COPS5 MPN domain-containing protein in Felis catus

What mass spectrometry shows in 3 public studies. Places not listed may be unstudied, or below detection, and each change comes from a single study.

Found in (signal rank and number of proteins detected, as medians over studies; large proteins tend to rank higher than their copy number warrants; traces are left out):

* skeletal muscle | no. 1100 of 2100 (1 study)
* renal cortex | no. 1400 of 2600 (1 study)
* oocytes | no. 1700 of 3200 (1 study)
* renal medulla | no. 1500 of 2400 (1 study)